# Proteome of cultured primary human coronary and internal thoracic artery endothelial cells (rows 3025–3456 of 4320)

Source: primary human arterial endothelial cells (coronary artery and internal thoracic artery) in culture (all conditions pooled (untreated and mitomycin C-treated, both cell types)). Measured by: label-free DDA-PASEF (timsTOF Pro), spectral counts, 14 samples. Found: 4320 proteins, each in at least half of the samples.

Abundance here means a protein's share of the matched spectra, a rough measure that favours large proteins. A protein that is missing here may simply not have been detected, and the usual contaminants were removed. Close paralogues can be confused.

Gene	Name	Amount (ppm)	Seen in
CRNKL1	Crooked neck-like protein 1	55	10/14
TMEM209	Transmembrane protein 209	55	11/14
PPP3R1	Calcineurin subunit B type 1	55	14/14
DAD1	Dolichyl-diphosphooligosaccharide--protein glycosyltransferase subunit DAD1	55	12/14
APOBEC3C	DNA dC->dU-editing enzyme APOBEC-3C	55	11/14
ALDOC	Fructose-bisphosphate aldolase C	55	14/14
SETD7	Histone-lysine N-methyltransferase SETD7	55	14/14
DCBLD2	Discoidin, CUB and LCCL domain-containing protein 2	55	12/14
SMAD4	Mothers against decapentaplegic homolog 4	55	13/14
NHP2	H/ACA ribonucleoprotein complex subunit 2	55	12/14
MMP2	72 kDa type IV collagenase	55	13/14
PLSCR1	Phospholipid scramblase 1	55	14/14
SELENON	Selenoprotein N	55	13/14
MARCHF5	E3 ubiquitin-protein ligase MARCHF5	55	12/14
DPP4	Dipeptidyl peptidase 4	55	8/14
COQ9	Ubiquinone biosynthesis protein COQ9, mitochondrial	55	11/14
INPP5D	Phosphatidylinositol 3,4,5-trisphosphate 5-phosphatase 1	55	10/14
MICALL1	MICAL-like protein 1	55	12/14
TBC1D5	TBC1 domain family member 5	55	12/14
MRPL51	Large ribosomal subunit protein mL51	54	13/14
SCD5	Stearoyl-CoA desaturase 5	54	13/14
GPD1L	Glycerol-3-phosphate dehydrogenase 1-like protein	54	13/14
TRAPPC6B	Trafficking protein particle complex subunit 6B	54	12/14
SACS	Sacsin	54	12/14
IBA57	Iron-sulfur cluster assembly factor IBA57, mitochondrial	54	11/14
EIF4E2	Eukaryotic translation initiation factor 4E type 2	54	13/14
SLC38A2	Sodium-coupled neutral amino acid symporter 2	54	12/14
GOLGA5	Golgin subfamily A member 5	54	14/14
MGST1	Microsomal glutathione S-transferase 1	54	14/14
DNAJC5	DnaJ homolog subfamily C member 5	54	14/14
DCTN5	Dynactin subunit 5	54	14/14
MAD1L1	Mitotic spindle assembly checkpoint protein MAD1	54	13/14
ISCU	Iron-sulfur cluster assembly enzyme ISCU	54	13/14
LGMN	Legumain	54	12/14
SH3D19	SH3 domain-containing protein 19	54	13/14
PPP2R5A	Serine/threonine-protein phosphatase 2A 56 kDa regulatory subunit alpha isoform	54	11/14
BTF3L4	Transcription factor BTF3 homolog 4	54	14/14
MRPS30	Large ribosomal subunit protein mL65	54	13/14
PIP4P1	Type 1 phosphatidylinositol 4,5-bisphosphate 4-phosphatase	54	13/14
CRELD2	Protein disulfide isomerase CRELD2	54	12/14
MLLT11	Protein AF1q	54	13/14
ARIH1	E3 ubiquitin-protein ligase ARIH1	53	13/14
CELF2	CUGBP Elav-like family member 2	53	14/14
EXOSC1	Exosome complex component CSL4	53	14/14
FIBP	Acidic fibroblast growth factor intracellular-binding protein	53	11/14
GOLGA7	Golgin subfamily A member 7	53	13/14
IGBP1	Immunoglobulin-binding protein 1	53	14/14
HSD17B7	3-keto-steroid reductase/17-beta-hydroxysteroid dehydrogenase 7	53	12/14
UBR1	E3 ubiquitin-protein ligase UBR1	53	12/14
EXOSC3	Exosome complex component RRP40	53	14/14
RAB2B	Ras-related protein Rab-2B	53	13/14
MVK	Mevalonate kinase	53	13/14
ADISSP	Adipose-secreted signaling protein	53	14/14
TBC1D9B	TBC1 domain family member 9B	53	12/14
ZNF622	Cytoplasmic 60S subunit biogenesis factor ZNF622	53	12/14
CTPS2	CTP synthase 2	53	12/14
TOM1L2	TOM1-like protein 2	53	10/14
CTSL	Procathepsin L	53	14/14
COMMD9	COMM domain-containing protein 9	52	13/14
ZC3HC1	Zinc finger C3HC-type protein 1	52	13/14
RBBP6	E3 ubiquitin-protein ligase RBBP6	52	11/14
SMAP1	Stromal membrane-associated protein 1	52	13/14
KIF3A	Kinesin-like protein KIF3A	52	10/14
TTC27	Tetratricopeptide repeat protein 27	52	12/14
RGS10	Regulator of G-protein signaling 10	52	14/14
CC2D1A	Coiled-coil and C2 domain-containing protein 1A	52	11/14
DAG1	Dystroglycan 1	52	14/14
KRR1	KRR1 small subunit processome component homolog	52	14/14
MAIP1	m-AAA protease-interacting protein 1, mitochondrial	52	12/14
UCK2	Uridine-cytidine kinase 2	52	12/14
FAM241A	Uncharacterized protein FAM241A	52	13/14
BCKDHB	2-oxoisovalerate dehydrogenase subunit beta, mitochondrial	52	10/14
RPL36A	Large ribosomal subunit protein eL42	52	14/14
TMA7	Translation machinery-associated protein 7	51	14/14
SLC35B2	Adenosine 3'-phospho 5'-phosphosulfate transporter 1	51	12/14
PACS1	Phosphofurin acidic cluster sorting protein 1	51	11/14
GGT5	Glutathione hydrolase 5 proenzyme	51	9/14
TAMM41	Phosphatidate cytidylyltransferase, mitochondrial	51	13/14
SLC39A14	Metal cation symporter ZIP14	51	13/14
ARF5	ADP-ribosylation factor 5	51	13/14
COG3	Conserved oligomeric Golgi complex subunit 3	51	11/14
KCMF1	E3 ubiquitin-protein ligase KCMF1	51	11/14
CHID1	Chitinase domain-containing protein 1	51	13/14
DERL1	Derlin-1	51	13/14
CLDN5	Claudin-5	51	14/14
POGLUT2	Protein O-glucosyltransferase 2	51	13/14
MGST2	Microsomal glutathione S-transferase 2	51	13/14
SGTB	Small glutamine-rich tetratricopeptide repeat-containing protein beta	51	11/14
PDHX	Pyruvate dehydrogenase protein X component, mitochondrial	51	14/14
TNFSF18	Tumor necrosis factor ligand superfamily member 18	51	11/14
ARHGAP31	Rho GTPase-activating protein 31	50	9/14
TIMM13	Mitochondrial import inner membrane translocase subunit Tim13	50	14/14
TMCO1	Calcium load-activated calcium channel	50	14/14
LAMTOR2	Ragulator complex protein LAMTOR2	50	14/14
RAB4A	Ras-related protein Rab-4A	50	12/14
GBP2	Guanylate-binding protein 2	50	12/14
NPEPL1	Probable aminopeptidase NPEPL1	50	9/14
PEAK1	Inactive tyrosine-protein kinase PEAK1	50	12/14
MTR	Methionine synthase	50	12/14
TMEM87B	Transmembrane protein 87B	50	13/14
SLC12A9	Solute carrier family 12 member 9	50	13/14
ELAPOR2	Endosome/lysosome-associated apoptosis and autophagy regulator family member 2	50	9/14
SELENOO	Protein adenylyltransferase SelO, mitochondrial	50	11/14
SLC25A20	Mitochondrial carnitine/acylcarnitine carrier protein	50	14/14
SCARF1	Scavenger receptor class F member 1	50	13/14
NDUFA11	NADH dehydrogenase [ubiquinone] 1 alpha subcomplex subunit 11	50	13/14
RAB3D	Ras-related protein Rab-3D	50	13/14
HGH1	Protein HGH1 homolog	50	11/14
MARCKSL1	MARCKS-related protein	50	14/14
NDUFB3	NADH dehydrogenase [ubiquinone] 1 beta subcomplex subunit 3	50	14/14
XRN1	5'-3' exoribonuclease 1	50	12/14
SAP30BP	SAP30-binding protein	50	13/14
PITHD1	PITH domain-containing protein 1	50	11/14
BACC1	BPTF-associated chromatin complex component 1	50	13/14
CNOT3	CCR4-NOT transcription complex subunit 3	50	13/14
PTDSS1	Phosphatidylserine synthase 1	50	12/14
MFSD10	Major facilitator superfamily domain-containing protein 10	50	14/14
UBTD1	Ubiquitin domain-containing protein 1	50	13/14
UQCRH	Cytochrome b-c1 complex subunit 6, mitochondrial	50	14/14
SLC25A4	ADP/ATP translocase 1	50	11/14
TP53I11	Tumor protein p53-inducible protein 11	50	12/14
CPSF4	Cleavage and polyadenylation specificity factor subunit 4	50	12/14
MGST3	Glutathione S-transferase 3, mitochondrial	49	14/14
CDIPT	CDP-diacylglycerol--inositol 3-phosphatidyltransferase	49	13/14
MKRN2	E3 ubiquitin-protein ligase makorin-2	49	13/14
TBC1D24	TBC1 domain family member 24	49	11/14
SIGMAR1	Sigma non-opioid intracellular receptor 1	49	13/14
TMEM165	Putative divalent cation/proton antiporter TMEM165	49	13/14
COG5	Conserved oligomeric Golgi complex subunit 5	49	11/14
ALDH6A1	Methylmalonate-semialdehyde/malonate-semialdehyde dehydrogenase [acylating], mitochondrial	49	10/14
NUB1	NEDD8 ultimate buster 1	49	13/14
HDAC7	Histone deacetylase 7	49	11/14
OTUD6B	Deubiquitinase OTUD6B	49	11/14
TSR1	Pre-rRNA-processing protein TSR1 homolog	49	12/14
LARS2	Leucine--tRNA ligase, mitochondrial	49	11/14
ASAP1	Arf-GAP with SH3 domain, ANK repeat and PH domain-containing protein 1	49	10/14
HMGA2	High mobility group protein HMGI-C	49	14/14
PAAF1	Proteasomal ATPase-associated factor 1	49	12/14
CD2BP2	CD2 antigen cytoplasmic tail-binding protein 2	49	12/14
ATAD1	Outer mitochondrial transmembrane helix translocase	49	12/14
ANTXR2	Anthrax toxin receptor 2	49	12/14
ARMCX3	Armadillo repeat-containing X-linked protein 3	49	13/14
INPP1	Inositol polyphosphate 1-phosphatase	49	13/14
OXA1L	Mitochondrial inner membrane protein OXA1L	49	14/14
TMTC3	Protein O-mannosyl-transferase TMTC3	49	13/14
NFU1	NFU1 iron-sulfur cluster scaffold homolog, mitochondrial	49	14/14
UXS1	UDP-glucuronic acid decarboxylase 1	49	13/14
GSTT2	Glutathione S-transferase theta-2	49	11/14
RSF1	Remodeling and spacing factor 1	49	9/14
COL5A1	Collagen alpha-1(V) chain	48	12/14
CHCHD1	Small ribosomal subunit protein mS37	48	14/14
MSH2	DNA mismatch repair protein Msh2	48	11/14
OTUD4	OTU domain-containing protein 4	48	13/14
RAB5B	Ras-related protein Rab-5B	48	14/14
FSTL1	Follistatin-related protein 1	48	14/14
ERBIN	Erbin	48	11/14
H1-3	Histone H1.3	48	14/14
ENSA	Alpha-endosulfine	48	14/14
NECTIN2	Nectin-2	48	12/14
RPE	Ribulose-phosphate 3-epimerase	48	14/14
TYMS	Thymidylate synthase	48	10/14
HCCS	Holocytochrome c-type synthase	48	13/14
CPT2	Carnitine O-palmitoyltransferase 2, mitochondrial	48	12/14
AAAS	Aladin	48	12/14
ANAPC4	Anaphase-promoting complex subunit 4	48	11/14
RABAC1	Prenylated Rab acceptor protein 1	48	13/14
AAMP	Angio-associated migratory cell protein	48	12/14
POLR1B	DNA-directed RNA polymerase I subunit RPA2	48	10/14
MSH6	DNA mismatch repair protein Msh6	48	11/14
TAP2	Antigen peptide transporter 2	48	12/14
SLC43A3	Equilibrative nucleobase transporter 1	48	13/14
MRPL43	Large ribosomal subunit protein mL43	47	14/14
FADS3	Fatty acid desaturase 3	47	12/14
ANGPT2	Angiopoietin-2	47	9/14
RAVER1	Ribonucleoprotein PTB-binding 1	47	11/14
BET1	BET1 homolog	47	14/14
ATL2	Atlastin-2	47	11/14
NME3	Nucleoside diphosphate kinase 3	47	11/14
XRCC4	DNA repair protein XRCC4	47	11/14
AKT1S1	Proline-rich AKT1 substrate 1	47	13/14
PLCD1	1-phosphatidylinositol 4,5-bisphosphate phosphodiesterase delta-1	47	12/14
CYB5A	Cytochrome b5	47	13/14
RAP1A	Ras-related protein Rap-1A	47	12/14
NDRG4	Protein NDRG4	47	8/14
ATP2B1	Plasma membrane calcium-transporting ATPase 1	47	12/14
ACTBL2	Beta-actin-like protein 2	47	13/14
AARS2	Alanine--tRNA ligase, mitochondrial	47	10/14
TAOK1	Serine/threonine-protein kinase TAO1	47	13/14
RAB9A	Ras-related protein Rab-9A	47	13/14
KIAA2013	Uncharacterized protein KIAA2013	47	11/14
COG1	Conserved oligomeric Golgi complex subunit 1	46	12/14
ATP6V0C	V-type proton ATPase 16 kDa proteolipid subunit c	46	13/14
RAD21	Double-strand-break repair protein rad21 homolog	46	13/14
GLRX	Glutaredoxin-1	46	13/14
ACTR1B	Beta-centractin	46	11/14
TCEAL3	Transcription elongation factor A protein-like 3	46	14/14
PLA2G4C	Cytosolic phospholipase A2 gamma	46	11/14
RELCH	RAB11-binding protein RELCH	46	12/14
ZNF346	Zinc finger protein 346	46	11/14
H3-3A	Histone H3.3	46	14/14
MRPL53	Large ribosomal subunit protein mL53	46	14/14
LARP4B	La-related protein 4B	46	11/14
LSM1	U6 snRNA-associated Sm-like protein LSm1	46	13/14
PPP1R11	E3 ubiquitin-protein ligase PPP1R11	46	12/14
DDX54	ATP-dependent RNA helicase DDX54	46	11/14
ODR4	Protein odr-4 homolog	46	10/14
WNK1	Serine/threonine-protein kinase WNK1	46	12/14
RIPK2	Receptor-interacting serine/threonine-protein kinase 2	46	11/14
COMMD8	COMM domain-containing protein 8	46	12/14
DNASE2	Deoxyribonuclease-2-alpha	46	13/14
DNTTIP2	Deoxynucleotidyltransferase terminal-interacting protein 2	46	10/14
EPN2	Epsin-2	46	12/14
ALDH4A1	Delta-1-pyrroline-5-carboxylate dehydrogenase, mitochondrial	46	13/14
HRAS	GTPase HRas	46	14/14
YTHDC1	YTH domain-containing protein 1	46	12/14
RABGGTB	Geranylgeranyl transferase type-2 subunit beta	46	13/14
FBXO7	F-box only protein 7	46	11/14
MTHFD2	Bifunctional methylenetetrahydrofolate dehydrogenase/cyclohydrolase, mitochondrial	46	13/14
TMED1	Transmembrane emp24 domain-containing protein 1	46	14/14
LAMTOR5	Ragulator complex protein LAMTOR5	46	14/14
INPPL1	Phosphatidylinositol 3,4,5-trisphosphate 5-phosphatase 2	46	9/14
IMP3	U3 small nucleolar ribonucleoprotein protein IMP3	45	13/14
LCMT1	Leucine carboxyl methyltransferase 1	45	14/14
SEC61B	Protein transport protein Sec61 subunit beta	45	14/14
SLC39A7	Zinc transporter SLC39A7	45	14/14
HECW2	E3 ubiquitin-protein ligase HECW2	45	11/14
DOCK10	Dedicator of cytokinesis protein 10	45	10/14
AKAP9	A-kinase anchor protein 9	45	9/14
ZNF428	Zinc finger protein 428	45	14/14
MMGT1	ER membrane protein complex subunit 5	45	13/14
CTR9	RNA polymerase-associated protein CTR9 homolog	45	11/14
TSPAN14	Tetraspanin-14	45	13/14
SYPL1	Synaptophysin-like protein 1	45	13/14
ASCC1	Activating signal cointegrator 1 complex subunit 1	45	14/14
TNIK	TRAF2 and NCK-interacting protein kinase	45	12/14
TRNT1	CCA tRNA nucleotidyltransferase 1, mitochondrial	45	13/14
IRF3	Interferon regulatory factor 3	45	10/14
PI4K2A	Phosphatidylinositol 4-kinase type 2-alpha	45	13/14
FARP1	FERM, ARHGEF and pleckstrin domain-containing protein 1	45	11/14
TMEM70	Transmembrane protein 70, mitochondrial	45	12/14
PTMA	Prothymosin alpha	45	14/14
JAM3	Junctional adhesion molecule C	45	13/14
ZZEF1	Zinc finger ZZ-type and EF-hand domain-containing protein 1	45	12/14
UPF2	Regulator of nonsense transcripts 2	45	12/14
FNDC3A	Fibronectin type-III domain-containing protein 3A	45	13/14
DCUN1D1	DCN1-like protein 1	45	11/14
TCF25	Ribosome quality control complex subunit TCF25	44	11/14
PSMG2	Proteasome assembly chaperone 2	44	13/14
EIF4G3	Eukaryotic translation initiation factor 4 gamma 3	44	11/14
SLC35E1	Solute carrier family 35 member E1	44	14/14
WDR48	WD repeat-containing protein 48	44	12/14
TNFAIP8L1	Tumor necrosis factor alpha-induced protein 8-like protein 1	44	13/14
SCFD2	Sec1 family domain-containing protein 2	44	12/14
CDC73	Parafibromin	44	11/14
TRAPPC4	Trafficking protein particle complex subunit 4	44	13/14
WASHC3	WASH complex subunit 3	44	14/14
SLC2A3	Solute carrier family 2, facilitated glucose transporter member 3	44	12/14
ACSF3	Malonate--CoA ligase ACSF3, mitochondrial	44	11/14
MRC2	C-type mannose receptor 2	44	12/14
ARAF	Serine/threonine-protein kinase A-Raf	44	13/14
LTN1	E3 ubiquitin-protein ligase listerin	44	11/14
IFNGR1	Interferon gamma receptor 1	44	14/14
GRAP	GRB2-related adapter protein	44	11/14
LAPTM4A	Lysosomal-associated transmembrane protein 4A	44	11/14
EPB41L5	Band 4.1-like protein 5	43	10/14
CWF19L1	CWF19-like protein 1	43	12/14
MON2	Protein MON2 homolog	43	13/14
UBE2Q1	Ubiquitin-conjugating enzyme E2 Q1	43	10/14
SUPT4H1	Transcription elongation factor SPT4	43	11/14
NUDT1	Oxidized purine nucleoside triphosphate hydrolase	43	12/14
SLC4A2	Anion exchange protein 2	43	9/14
NOL10	Nucleolar protein 10	43	11/14
VAMP5	Vesicle-associated membrane protein 5	43	14/14
RINT1	RAD50-interacting protein 1	43	10/14
MPV17	Mitochondrial inner membrane protein Mpv17	43	12/14
RABEP1	Rab GTPase-binding effector protein 1	43	11/14
RBM27	RNA-binding protein 27	43	10/14
LDAH	Lipid droplet-associated hydrolase	43	13/14
HID1	Protein HID1	43	9/14
GTF2E2	Transcription initiation factor IIE subunit beta	43	11/14
STX6	Syntaxin-6	43	13/14
JAGN1	Protein jagunal homolog 1	43	14/14
PLSCR3	Phospholipid scramblase 3	43	13/14
FOXO1	Forkhead box protein O1	43	11/14
TPD52	Tumor protein D52	43	8/14
DHFR	Dihydrofolate reductase	43	13/14
PRKCD	Protein kinase C delta type	43	12/14
CHTOP	Chromatin target of PRMT1 protein	43	13/14
PDCL3	Phosducin-like protein 3	43	12/14
CDKN2AIP	CDKN2A-interacting protein	43	10/14
SUMO3	Small ubiquitin-related modifier 3	43	14/14
PTRH1	Peptidyl-tRNA hydrolase	43	10/14
PPIL3	Peptidyl-prolyl cis-trans isomerase-like 3	43	11/14
SLC44A1	Choline transporter-like protein 1	43	11/14
DEGS1	Sphingolipid delta(4)-desaturase DES1	42	13/14
ZFYVE1	Zinc finger FYVE domain-containing protein 1	42	12/14
GNPAT	Dihydroxyacetone phosphate acyltransferase	42	12/14
SCARB1	Scavenger receptor class B member 1	42	13/14
TAPBP	Tapasin	42	14/14
STX8	Syntaxin-8	42	13/14
AKAP8L	A-kinase anchor protein 8-like	42	13/14
COG6	Conserved oligomeric Golgi complex subunit 6	42	11/14
MME	Neprilysin	42	7/14
MGP	Matrix Gla protein	42	13/14
NDUFB7	NADH dehydrogenase [ubiquinone] 1 beta subcomplex subunit 7	42	13/14
DDX52	Probable ATP-dependent RNA helicase DDX52	42	10/14
UBE2V2	Ubiquitin-conjugating enzyme E2 variant 2	42	14/14
RIMOC1	RAB7A-interacting MON1-CCZ1 complex subunit 1	42	12/14
FECH	Ferrochelatase, mitochondrial	42	10/14
GHITM	Growth hormone-inducible transmembrane protein	42	12/14
YTHDF1	YTH domain-containing family protein 1	42	12/14
RPS29	Small ribosomal subunit protein uS14	42	13/14
NUDCD3	NudC domain-containing protein 3	42	11/14
VRK1	Serine/threonine-protein kinase VRK1	42	11/14
C11orf54	Ester hydrolase C11orf54	42	14/14
PTPRM	Receptor-type tyrosine-protein phosphatase mu	42	10/14
MMAB	Corrinoid adenosyltransferase MMAB	42	13/14
TRAPPC11	Trafficking protein particle complex subunit 11	41	11/14
VPS50	Syndetin	41	10/14
SIPA1	Signal-induced proliferation-associated protein 1	41	11/14
YIF1A	Protein YIF1A	41	12/14
BRD4	Bromodomain-containing protein 4	41	11/14
TUBB4A	Tubulin beta-4A chain	41	14/14
METTL26	Methyltransferase-like 26	41	12/14
LAMTOR4	Ragulator complex protein LAMTOR4	41	14/14
NDUFS4	NADH dehydrogenase [ubiquinone] iron-sulfur protein 4, mitochondrial	41	12/14
FAM118B	Protein FAM118B	41	12/14
TANK	TRAF family member-associated NF-kappa-B activator	41	11/14
CDK5	Cyclin-dependent kinase 5	41	12/14
MYCBP2	E3 ubiquitin-protein ligase MYCBP2	41	11/14
SAMD9L	Sterile alpha motif domain-containing protein 9-like	41	10/14
NOP14	Nucleolar protein 14	41	11/14
RAD23A	UV excision repair protein RAD23 homolog A	41	12/14
ANAPC1	Anaphase-promoting complex subunit 1	41	9/14
COASY	Bifunctional coenzyme A synthase	41	12/14
AKT3	RAC-gamma serine/threonine-protein kinase	41	9/14
TATDN1	Deoxyribonuclease TATDN1	40	12/14
PEDS1	Plasmanylethanolamine desaturase 1	40	12/14
WASH3P	Putative WAS protein family homolog 3	40	13/14
PPP4R2	Serine/threonine-protein phosphatase 4 regulatory subunit 2	40	11/14
DCK	Deoxycytidine kinase	40	14/14
HEATR3	HEAT repeat-containing protein 3	40	13/14
NCS1	Neuronal calcium sensor 1	40	12/14
HDHD2	Haloacid dehalogenase-like hydrolase domain-containing protein 2	40	9/14
PPP1R9B	Neurabin-2	40	11/14
C3	Complement C3	40	9/14
CHCHD2	Coiled-coil-helix-coiled-coil-helix domain-containing protein 2	40	12/14
TRIM3	Tripartite motif-containing protein 3	40	10/14
TMT1A	Thiol S-methyltransferase TMT1A	40	10/14
KTI12	Protein KTI12 homolog	40	12/14
AHCTF1	Protein ELYS	40	10/14
RAB4B	Ras-related protein Rab-4B	40	9/14
UBE2L6	Ubiquitin/ISG15-conjugating enzyme E2 L6	40	10/14
RFC4	Replication factor C subunit 4	40	13/14
PEX14	Peroxisomal membrane protein PEX14	40	12/14
VTI1B	Vesicle transport through interaction with t-SNAREs homolog 1B	40	14/14
VAMP7	Vesicle-associated membrane protein 7	40	13/14
EMC4	ER membrane protein complex subunit 4	40	13/14
PHAX	Phosphorylated adapter RNA export protein	40	13/14
NMI	N-myc-interactor	40	12/14
RFC2	Replication factor C subunit 2	40	12/14
PRPF38B	Pre-mRNA-splicing factor 38B	40	10/14
RNF20	E3 ubiquitin-protein ligase BRE1A	40	12/14
UBL5	Ubiquitin-like protein 5	39	11/14
PCDHGC3	Protocadherin gamma-C3	39	13/14
WDR46	WD repeat-containing protein 46	39	11/14
AFAP1	Actin filament-associated protein 1	39	11/14
SEMA6B	Semaphorin-6B	39	13/14
UBQLN4	Ubiquilin-4	39	11/14
PPM1A	Protein phosphatase 1A	39	13/14
ERGIC2	Endoplasmic reticulum-Golgi intermediate compartment protein 2	39	13/14
RIOK3	Serine/threonine-protein kinase RIO3	39	10/14
GRK2	Beta-adrenergic receptor kinase 1	39	12/14
TRIM32	E3 ubiquitin-protein ligase TRIM32	39	11/14
HSD17B2	17-beta-hydroxysteroid dehydrogenase type 2	39	8/14
GON7	EKC/KEOPS complex subunit GON7	39	11/14
SHOC2	Leucine-rich repeat protein SHOC-2	39	12/14
PQBP1	Polyglutamine-binding protein 1	39	14/14
KRAS	GTPase KRas	39	12/14
PPP4R3A	Serine/threonine-protein phosphatase 4 regulatory subunit 3A	39	12/14
CYP51A1	Lanosterol 14-alpha demethylase	39	12/14
IMP4	U3 small nucleolar ribonucleoprotein protein IMP4	39	11/14
SIRT2	NAD-dependent protein deacetylase sirtuin-2	39	14/14
AK5	Adenylate kinase isoenzyme 5	39	9/14
LIG3	DNA ligase 3	39	11/14
MEPCE	7SK snRNA methylphosphate capping enzyme	39	10/14
LACTB2	Endoribonuclease LACTB2	39	13/14
BNIP1	Vesicle transport protein SEC20	38	11/14
RARS2	Probable arginine--tRNA ligase, mitochondrial	38	13/14
ADAMTSL1	ADAMTS-like protein 1	38	9/14
ETFDH	Electron transfer flavoprotein-ubiquinone oxidoreductase, mitochondrial	38	11/14
PIN4	Peptidyl-prolyl cis-trans isomerase NIMA-interacting 4	38	14/14
ZFAND1	AN1-type zinc finger protein 1	38	11/14
H2BC14	Histone H2B type 1-M	38	14/14
WDR4	tRNA (guanine-N(7)-)-methyltransferase non-catalytic subunit WDR4	38	13/14
TRMT1L	tRNA (guanine(27)-N(2))-dimethyltransferase	38	8/14
POLR2I	DNA-directed RNA polymerase II subunit RPB9	38	11/14
MRPL30	Large ribosomal subunit protein uL30m	38	11/14
LXN	Latexin	38	9/14
TMEM11	Transmembrane protein 11, mitochondrial	38	13/14
PCCB	Propionyl-CoA carboxylase beta chain, mitochondrial	38	10/14
ELP2	Elongator complex protein 2	38	9/14
YIF1B	Protein YIF1B	38	12/14
ANKHD1	Ankyrin repeat and KH domain-containing protein 1	38	13/14
ABRAXAS2	BRISC complex subunit Abraxas 2	38	12/14
MRPS18A	Large ribosomal subunit protein mL66	38	12/14
HSDL1	Inactive hydroxysteroid dehydrogenase-like protein 1	38	11/14
RIT1	GTP-binding protein Rit1	38	12/14
CDK2	Cyclin-dependent kinase 2	38	10/14
MRPL2	Large ribosomal subunit protein uL2m	38	12/14
POLE3	DNA polymerase epsilon subunit 3	38	14/14
ABCB10	ATP-binding cassette sub-family B member 10, mitochondrial	38	12/14
RAB12	Ras-related protein Rab-12	38	13/14
NCDN	Neurochondrin	38	11/14
GAMT	Guanidinoacetate N-methyltransferase	38	8/14
FAR1	Fatty acyl-CoA reductase 1	38	12/14
ZC3H7A	Zinc finger CCCH domain-containing protein 7A	38	11/14
VIPAS39	Spermatogenesis-defective protein 39 homolog	38	10/14
CEMIP2	Cell surface hyaluronidase CEMIP2	38	12/14
SMPD4	Sphingomyelin phosphodiesterase 4	37	12/14
SGPL1	Sphingosine-1-phosphate lyase 1	37	11/14
GCSH	Glycine cleavage system H protein, mitochondrial	37	14/14
MICU2	Calcium uptake protein 2, mitochondrial	37	10/14
INTS1	Integrator complex subunit 1	37	11/14
NIF3L1	NIF3-like protein 1	37	13/14
MRPS14	Small ribosomal subunit protein uS14m	37	13/14
TMED4	Transmembrane emp24 domain-containing protein 4	37	13/14
TTC4	Tetratricopeptide repeat protein 4	37	9/14
POLR2L	DNA-directed RNA polymerases I, II, and III subunit RPABC5	37	14/14
SYNE3	Nesprin-3	37	10/14
DDX41	Probable ATP-dependent RNA helicase DDX41	37	12/14
AFG2A	ATPase family gene 2 protein homolog A	37	10/14